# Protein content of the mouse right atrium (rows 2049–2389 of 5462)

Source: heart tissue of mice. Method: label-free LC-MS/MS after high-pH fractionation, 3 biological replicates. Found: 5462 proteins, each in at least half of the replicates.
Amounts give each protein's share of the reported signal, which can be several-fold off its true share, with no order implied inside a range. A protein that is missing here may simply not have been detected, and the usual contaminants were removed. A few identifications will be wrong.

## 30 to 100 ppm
ATP-binding cassette sub-family B member 10, mitochondrial (Abcb10); Angiotensin-converting enzyme (Ace); AH receptor-interacting protein (Aip); 1,5-anhydro-D-fructose reductase (Akr1e2); Alpha-protein kinase 3 (Alpk3); Alpha-methylacyl-CoA racemase (Amacr); DNA repair nuclease/redox regulator APEX1 (Apex1); ADP-ribosylation factor 4 (Arf4); Atlastin-3 (Atl3); ataxin 2 (Atxn2).
Mitochondrial chaperone BCS1 (Bcs1l); Cysteine--tRNA ligase, cytoplasmic (Cars1); Coiled-coil domain-containing protein 22 (Ccdc22); Cadherin-5 (Cdh5); CUGBP Elav-like family member 1 (Celf1); Calcineurin B homologous protein 1 (Chp1); 2',3'-cyclic-nucleotide 3'-phosphodiesterase (Cnp); Copine-3 (Cpne3); Cytokine receptor-like factor 3 (Crlf3); Lambda-crystallin homolog (Cryl1).
CTAGE family, member 5 (Ctage5); cytochrome P450, family 2, subfamily d, polypeptide 22 (Cyp2d22); Aspartate--tRNA ligase, mitochondrial (Dars2); Ethylmalonyl-CoA decarboxylase (Echdc1); EH domain-binding protein 1 (Ehbp1); Epsin-1 (Epn1); Peptidyl-prolyl cis-trans isomerase FKBP7 (Fkbp7); Fructosamine-3-kinase (Fn3k); Ketosamine-3-kinase (Fn3krp); Alpha-ketoglutarate-dependent dioxygenase FTO (Fto).
Large ribosomal subunit protein mL64 (Gadd45gip1); Glutamate--cysteine ligase catalytic subunit (Gclc); Glucosamine-6-phosphate deaminase 1 (Gnpda1); Glutathione peroxidase 7 (Gpx7); Probable E3 ubiquitin-protein ligase HERC4 (Herc4); Non-histone chromosomal protein HMG-17 (Hmgn2); Estradiol 17-beta-dehydrogenase 11 (Hsd17b11); Heat shock 70 kDa protein 12A (Hspa12a); Intercellular adhesion molecule 1 (Icam1); Indolethylamine N-methyltransferase (Inmt).
Inositol polyphosphate 1-phosphatase (Inpp1); Jupiter microtubule associated homolog 1 (Jpt1); KN motif and ankyrin repeat domain-containing protein 3 (Kank3); Kinesin-like protein KIF27 (Kif27); Endoribonuclease LACTB2 (Lactb2); Probable D-lactate dehydrogenase, mitochondrial (Ldhd); Lysosomal alpha-mannosidase (Man2b1); Dual specificity mitogen-activated protein kinase kinase 2 (Map2k2); Mitogen-activated protein kinase 14 (Mapk14); MAP kinase-activated protein kinase 2 (Mapkapk2).
Myristoylated alanine-rich C-kinase substrate (Marcks); Methyl-CpG-binding protein 2 (Mecp2); Microfibrillar-associated protein 5 (Mfap5); Large ribosomal subunit protein uL10m (Mrpl10); Large ribosomal subunit protein uL15m (Mrpl15); Large ribosomal subunit protein uL30m (Mrpl30); Large ribosomal subunit protein uL4m (Mrpl4); Metastasis-associated protein MTA2 (Mta2); metaxin 1 (Mtx1); Major urinary protein 17 (Mup17).
myosin XVIIIb (Myo18b); BOS complex subunit NCLN (Ncln); Protein Niban 2 (Niban2); NIF3-like protein 1 (Nif3l1); NPC intracellular cholesterol transporter 2 (Npc2); Probable aminopeptidase NPEPL1 (Npepl1); 5'-nucleotidase domain-containing protein 3 (Nt5dc3); NEDD8 ultimate buster 1 (Nub1); Nuclear pore complex protein Nup93 (Nup93); Nuclear RNA export factor 1 (Nxf1).
Purkinje cell protein 4-like protein 1 (Pcp4l1); prefoldin 1 (Pfdn1); Prefoldin subunit 6 (Pfdn6); 6-phosphofructo-2-kinase/fructose-2,6-biphosphatase 2 (Pfkfb2); Profilin-2 (Pfn2); Phosphatidylinositol 5-phosphate 4-kinase type-2 gamma (Pip4k2c); Polymerase delta-interacting protein 2 (Poldip2); Pre-mRNA-processing factor 6 (Prpf6); Pre-mRNA-processing-splicing factor 8 (Prpf8); Proteasome assembly chaperone 1 (Psmg1).
Ras-related protein Rab-35 (Rab35); RAB5C, member RAS oncogene family (Rab5c); RNA-binding protein 14 (Rbm14); Reticulocalbin-1 (Rcn1); Reticulocalbin-2 (Rcn2); Retinol dehydrogenase 13 (Rdh13); Antiviral innate immune response receptor RIG-I (Rigi); Ribosomal protein S6 kinase alpha-5 (Rps6ka5); Small COPII coat GTPase SAR1B (Sar1b); Secernin-1 (Scrn1).
Stromal cell-derived factor 2-like protein 1 (Sdf2l1); serine (or cysteine) peptidase inhibitor, clade B, member 9 (Serpinb9); Pigment epithelium-derived factor (Serpinf1); Solute carrier family 12 member 4 (Slc12a4); Mitochondrial adenyl nucleotide antiporter SLC25A24 (Slc25a24); Mitochondrial outer membrane protein SLC25A46 (Slc25a46); Solute carrier family 2, facilitated glucose transporter member 4 (Slc2a4); Choline transporter-like protein 2 (Slc44a2); SWI/SNF complex subunit SMARCC2 (Smarcc2); Smoothelin (Smtn).
Gamma-synuclein (Sncg); U1 small nuclear ribonucleoprotein 70 kDa (Snrnp70); SPRY domain-containing protein 7 (Spryd7); Serine/arginine-rich splicing factor 2 (Srsf2); Single-stranded DNA-binding protein, mitochondrial (Ssbp1); Trans-2,3-enoyl-CoA reductase-like (Tecrl); Transmembrane and coiled-coil domain-containing protein 3 (Tmco3); trimethyllysine hydroxylase, epsilon (Tmlhe); Tropomodulin-3 (Tmod3); Tripeptidyl-peptidase 1 (Tpp1).
Cdc42-interacting protein 4 (Trip10); Translin (Tsn); Ubiquitin-conjugating enzyme E2 K (Ube2k); Ubiquilin-4 (Ubqln4); E3 ubiquitin-protein ligase UBR2 (Ubr2); E3 UFM1-protein ligase 1 (Ufl1); Prefoldin subunit 3 (Vbp1); Vacuolar protein sorting-associated protein 45 (Vps45); WW domain-binding protein 2 (Wbp2); ATP-dependent zinc metalloprotease YME1L1 (Yme1l1).
CAAX prenyl protease 1 homolog (Zmpste24).

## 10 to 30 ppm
actin-binding LIM protein 2 (Ablim2); Acyl-CoA dehydrogenase family member 10 (Acad10); Long-chain-fatty-acid--CoA ligase 6 (Acsl6); Actin-like protein 6A (Actl6a); Proteasomal ubiquitin receptor ADRM1 (Adrm1); ATPase family gene 2 protein homolog A (Afg2a); 1-acyl-sn-glycerol-3-phosphate acyltransferase epsilon (Agpat5); angiotensinogen (serpin peptidase inhibitor, clade A, member 8) (Agt); RAC-beta serine/threonine-protein kinase (Akt2); THO complex subunit 4 (Alyref); Rabankyrin-5 (Ankfy1); Apolipoprotein M (Apom); ADP-ribosylation factor 5 (Arf5); ADP-ribosylation factor 6 (Arf6); Rho guanine nucleotide exchange factor 1 (Arhgef1); Rho guanine nucleotide exchange factor (GEF) 12 (Arhgef12); Armadillo repeat-containing protein 10 (Armc10); Tether containing UBX domain for GLUT4 (Aspscr1); Barrier-to-autointegration factor (Banf1); UPF0729 protein C18orf32 homolog (BC031181); Vesicle transport protein SEC20 (Bnip1); BolA-like protein 2 (Bola2).
BRO1 domain-containing protein BROX (Brox); Cell cycle and apoptosis regulator protein 2 (Ccar2); Mitochondrial potassium channel (Ccdc51); Coiled-coil domain-containing protein 93 (Ccdc93); Phosphatidate cytidylyltransferase 2 (Cds2); Carboxylesterase 1F (Ces1f); carboxylesterase 2G (Ces2g); Coiled-coil-helix-coiled-coil-helix domain-containing protein 7 (Chchd7); Chromodomain-helicase-DNA-binding protein 4 (Chd4); Charged multivesicular body protein 2a (Chmp2a); Creatine kinase U-type, mitochondrial (Ckmt1); COX assembly mitochondrial protein homolog (Cmc1); COP9 signalosome complex subunit 8 (Cops8); Coatomer subunit zeta-1 (Copz1); Serine/threonine-protein phosphatase CPPED1 (Cpped1); Complement component receptor 1-like protein (Cr1l); Protein disulfide isomerase Creld1 (Creld1); Casein kinase II subunit beta (Csnk2b); Cathepsin Z (Ctsz); CYFIP-related Rac1 interactor B (Cyrib); Death-associated protein 1 (Dap); DDB1- and CUL4-associated factor 8 (Dcaf8).
Protein DDI1 homolog 2 (Ddi2); ATP-dependent RNA helicase DDX3X (Ddx3x/D1Pas1); Deoxyguanosine kinase, mitochondrial (Dguok); Dual specificity tyrosine-phosphorylation-regulated kinase 1A (Dyrk1a); Nondiscriminating glutamyl-tRNA synthetase EARS2, mitochondrial (Ears2); ECSIT homolog (Drosophila) (Ecsit); Eukaryotic translation initiation factor 3 subunit K (Eif3k); Eukaryotic translation initiation factor 6 (Eif6); ER membrane protein complex subunit 2 (Emc2); RIKEN cDNA 2610021A01 gene (ENSMUSG00000091474); Ephrin type-A receptor 4 (Epha4); ERO1-like protein alpha (Ero1a); Electron transfer flavoprotein regulatory factor 1 (Etfrf1); Envoplakin (Evpl); FAS-associated factor 1 (Faf1); Fumarylacetoacetase (Fah); Protein FAM114A2 (Fam114a2); Protein FAM98A (Fam98a); Protein FAM98B (Fam98b); Filamin-binding LIM protein 1 (Fblim1); Adrenodoxin, mitochondrial (Fdx1); Fibroblast growth factor 1 (Fgf1).
Filamin-A-interacting protein 1 (Filip1); Peptidyl-prolyl cis-trans isomerase FKBP2 (Fkbp2); fragile X mental retardation, autosomal homolog 2 (Fxr2); GTPase-activating protein and VPS9 domain-containing protein 1 (Gapvd1); predicted gene 20498 (Gm20498); predicted gene 4788 (Gm4788); GMP reductase 2 (Gmpr2); GPALPP motifs-containing protein 1 (Gpalpp1); Glypican-4 (Gpc4); HIG1 domain family member 1A, mitochondrial (Higd1a); High mobility group protein HMG-I/HMG-Y (Hmga1); Histamine N-methyltransferase (Hnmt); heterogeneous nuclear ribonucleoprotein L-like (Hnrnpll); HCLS1-binding protein 3 (Hs1bp3); Heat shock-related 70 kDa protein 2 (Hspa2); insulin-like growth factor binding protein 7 (Igfbp7); Interleukin enhancer-binding factor 2 (Ilf2); IST1 homolog (Ist1); Integrin alpha-1 (Itga1); potassium channel tetramerisation domain containing 12 (Kctd12); kinesin family member 13A (Kif13a); Kinesin-like protein KIF1C (Kif1c).
Laminin subunit alpha-5 (Lama5); Lysosome-associated membrane glycoprotein 1 (Lamp1); Ragulator complex protein LAMTOR1 (Lamtor1); Legumain (Lgmn); Hormone-sensitive lipase (Lipe); LIM and cysteine-rich domains protein 1 (Lmcd1); Endoplasmic reticulum junction formation protein lunapark (Lnpk); lipin 1 (Lpin1); Putative RNA-binding protein Luc7-like 2 (Luc7l2); Core histone macro-H2A.1 (Macroh2a1); Microtubule-associated protein 1 light chain 3 alpha (Map1lc3a); Dual specificity mitogen-activated protein kinase kinase 3 (Map2k3); Mitogen-activated protein kinase 9 (Mapk9); Microtubule-associated protein tau (Mapt); Methionine--tRNA ligase, mitochondrial (Mars2); Malignant T-cell-amplified sequence 1 (Mcts1); Methionine aminopeptidase 1 (Metap1); methyltransferase like 7A1 (Mettl7a1); Microsomal glutathione S-transferase 1 (Mgst1); multimerin 1 (Mmrn1); Macrophage mannose receptor 1 (Mrc1); Large ribosomal subunit protein uL13m (Mrpl13).
Large ribosomal subunit protein uL16m (Mrpl16); Large ribosomal subunit protein uL2m (Mrpl2); Large ribosomal subunit protein uL24m (Mrpl24); mitochondrial ribosomal protein L43 (Mrpl43); Large ribosomal subunit protein mL49 (Mrpl49); Large ribosomal subunit protein mL50 (Mrpl50); Small ribosomal subunit protein bS1m (Mrps28); Small ribosomal subunit protein bS6m (Mrps6); Small ribosomal subunit protein uS7m (Mrps7); musashi RNA-binding protein 2 (Msi2); Transcription termination factor 2, mitochondrial (Mterf2); Major urinary protein 1 (Mup1); c-Myc-binding protein (Mycbp); Myeloid-derived growth factor (Mydgf); Unconventional myosin-Va (Myo5a); Gamma-soluble NSF attachment protein (Napg); Nicotinate phosphoribosyltransferase (Naprt); Protein NDRG1 (Ndrg1); Serine/threonine-protein kinase Nek9 (Nek9); Neudesin (Nenf); Nuclear factor 1 A-type (Nfia); Neurolysin, mitochondrial (Nln).
Nicotinamide/nicotinic acid mononucleotide adenylyltransferase 3 (Nmnat3); Nuclear receptor-binding protein (Nrbp1); 5'(3')-deoxyribonucleotidase, cytosolic type (Nt5c); 7-methylguanosine phosphate-specific 5'-nucleotidase (Nt5c3b); poly (ADP-ribose) polymerase family, member 1 (Parp1); PEST proteolytic signal-containing nuclear protein (Pcnp); Serine/threonine-protein phosphatase PGAM5, mitochondrial (Pgam5); Phosphorylase b kinase regulatory subunit beta (Phkb); Podocan (Podn); Serum paraoxonase/arylesterase 1 (Pon1); Peptidyl-prolyl cis-trans isomerase-like 1 (Ppil1); diphosphoinositol pentakisphosphate kinase 2 (Ppip5k2); Protein phosphatase 1F (Ppm1f); Protoporphyrinogen oxidase (Ppox); Serine/threonine-protein phosphatase 6 regulatory subunit 1 (Ppp6r1); Palmitoyl-protein thioesterase 1 (Ppt1); cGMP-dependent protein kinase 1 (Prkg1); Phosphoribosyl pyrophosphate synthase-associated protein 2 (Prpsap2); Prostamide/prostaglandin F synthase (Prxl2b); PC4 and SFRS1-interacting protein (Psip1); Tyrosine-protein phosphatase non-receptor type 23 (Ptpn23); 6-pyruvoyl tetrahydrobiopterin synthase (Pts).
Peroxidasin homolog (Pxdn); Glutamyl-tRNA(Gln) amidotransferase subunit A, mitochondrial (Qrsl1); Rab11 family-interacting protein 5 (Rab11fip5); Rab3 GTPase-activating protein catalytic subunit (Rab3gap1); Guanine nucleotide exchange factor for Rab-3A (Rab3il1); Ran GTPase-activating protein 1 (Rangap1); Ras-related protein Rap-1A (Rap1a); Probable arginine--tRNA ligase, mitochondrial (Rars2); Ras-interacting protein 1 (Rasip1); E3 ubiquitin-protein ligase RBX1 (Rbx1); Oligoribonuclease, mitochondrial (Rexo2); E3 ubiquitin-protein ligase RNF123 (Rnf123); Reactive oxygen species modulator 1 (Romo1); Ribose-5-phosphate isomerase (Rpia); Large ribosomal subunit protein eL37 (Rpl37); Large ribosomal subunit protein eL38 (Rpl38); Ras-related associated with diabetes (Rrad); Serum amyloid A-4 protein (Saa4); Scaffold attachment factor B1 (Safb); Lysosome membrane protein 2 (Scarb2); Protein transport protein Sec61 subunit beta (Sec61b); Serine hydrolase-like protein (Serhl).
Actin-histidine N-methyltransferase (Setd3); SET domain, bifurcated 1 (Setdb1); Splicing factor 3A subunit 1 (Sf3a1); Splicing factor 3A subunit 3 (Sf3a3); Sideroflexin-3 (Sfxn3); Sodium-dependent phosphate transporter 2 (Slc20a2); Mitochondrial coenzyme A transporter SLC25A42 (Slc25a42); Proton-coupled zinc antiporter SLC30A9, mitochondrial (Slc30a9); Amino acid transporter heavy chain SLC3A2 (Slc3a2); Small nuclear ribonucleoprotein F (Snrpf); Signal peptidase complex subunit 2 (Spcs2); steroid receptor RNA activator 1 (Sra1); Serine/arginine-rich splicing factor 5 (Srsf5); E3 ubiquitin-protein ligase CHIP (Stub1); Syntaxin-4 (Stx4); SUZ RNA-binding domain-containing (Szrd1); transforming, acidic coiled-coil containing protein 3 (Tacc3); Serine/threonine-protein kinase TAO3 (Taok3); Threonine--tRNA ligase 2, cytoplasmic (Tars3); TBC1 domain family member 9B (Tbc1d9b); transcription elongation factor A (SII) 1 (Tcea1); Thyroid hormone receptor-associated protein 3 (Thrap3).
Fructose-2,6-bisphosphatase TIGAR (Tigar); TIP41-like protein (Tiprl); Transmembrane protein 43 (Tmem43); Thioredoxin-related transmembrane protein 4 (Tmx4); Mitochondrial import receptor subunit TOM34 (Tomm34); TNF receptor-associated factor 5 (Traf5); Multifunctional methyltransferase subunit TRM112-like protein (Trmt112); tRNA (guanine(37)-N(1))-methyltransferase (Trmt5); UDP-N-acetylglucosamine pyrophosphorylase 1 (Uap1); Ubiquitin-like modifier-activating enzyme 7 (Uba7); Ubiquilin-1 (Ubqln1); Ubiquitin-fold modifier-conjugating enzyme 1 (Ufc1); Ubiquitin carboxyl-terminal hydrolase 48 (Usp48); Valine--tRNA ligase, mitochondrial (Vars2); Very low-density lipoprotein receptor (Vldlr); Vacuolar protein-sorting-associated protein 25 (Vps25); Vacuolar protein sorting-associated protein 26B (Vps26b); Vacuolar protein sorting-associated protein 33B (Vps33b); Vacuolar protein sorting-associated protein 4A (Vps4a); Tyrosine--tRNA ligase, mitochondrial (Yars2); zinc finger, CCHC domain containing 6 (Zcchc6); Zinc finger ZZ-type and EF-hand domain-containing protein 1 (Zzef1).